# narP Nitrate/nitrite response regulator protein NarP in Escherichia coli

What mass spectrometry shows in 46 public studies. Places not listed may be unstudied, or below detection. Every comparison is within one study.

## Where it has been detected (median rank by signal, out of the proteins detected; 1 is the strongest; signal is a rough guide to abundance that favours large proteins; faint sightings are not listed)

- cultured cells (Escherichia coli with Escherichia virus T7); no. 760 of 2700 (1 study)
- cultured cells (Escherichia coli with Piromyces finnis); no. 660 of 1600 (1 study)
- cultured cells (Escherichia coli with Eggerthella lenta); no. 710 of 1300 (1 study)
- cultured cells; no. 1000 of 1900 (37 studies, middle half 710 to 1200)
- cultured cells (Escherichia coli with Escherichia phage hildybeyeler); no. 1300 of 2400 (1 study)
- biofilm; no. 1700 of 2400 (1 study)

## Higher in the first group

- dnaKJ and lon deletion vs wild type — Escherichia coli MG1655 cells grown in LB — 1.6× (n=2)
- nitroxoline-resistant mutant M7 vs wild type — Escherichia coli ATCC 25922 grown to early stationary phase in Mueller-Hinton broth — 1.6× (n=4)
- tusA deletion vs wild type — Escherichia coli BW25113 cells grown anaerobically in LB with nitrate — 1.8× (n=3)
- mnmA deletion vs wild type — Escherichia coli BW25113 cells grown anaerobically in LB with nitrate — 1.6× (n=3)
- evolved K4Me2 vs K4e parental strain — engineered formatotrophic Escherichia coli K4 strains — 2.9× (n=3)

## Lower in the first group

- editing-deficient IleRS vs wild-type IleRS, both with clpB deletion and valine added — Escherichia coli K-12 cells — 1.8× (n=4)
- valine added vs no addition, editing-deficient IleRS with clpB deletion — Escherichia coli K-12 cells — 1.8× (n=4)
- valine added vs no addition, editing-deficient IleRS — Escherichia coli K-12 cells — 1.6× (n=4)
- fur deletion vs wild type, anaerobic growth — uropathogenic Escherichia coli CFT073 cells grown in MOPS glucose minimal medium — 3.1× (n=3)
- aerobic vs anaerobic growth, wild type — uropathogenic Escherichia coli CFT073 cells grown in MOPS glucose minimal medium — 3.5× (n=3)
- aerobic vs anaerobic growth, wild type — Escherichia coli K-12 MG1655 cells grown in MOPS glucose minimal medium — 3.4× (n=3)
- lon E240K suppressor vs rnpA49 parent, both at 30 C — Escherichia coli K-12 MG1655 cultures — 1.4× (n=2)
- 5x rnpA49 amplification vs rnpA49 parent, both at 30 C — Escherichia coli K-12 MG1655 cultures — 1.6× (n=2)
- 5x rnpA49 amplification vs rnpA49 parent, both at 40 C — Escherichia coli K-12 MG1655 cultures — 1.5× (n=2)
- 2,2'-dipyridyl (iron chelation) vs no chelator, in tusA deletion — Escherichia coli BW25113 cells grown anaerobically in LB with nitrate — 2× (n=3)
- Resc4 expression vs natural metC expression — soluble fraction of E. coli delta metC cells grown in minimal medium to stationary phase — 2.5× (n=3)

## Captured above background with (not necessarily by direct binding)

- DXPS-ABP 1 adduct pull-down vs biotin control — pull-downs from Escherichia coli MG1655 lysate with immobilized DXPS-ABP 1 adducts — 9.7× (n=3, technical repeats)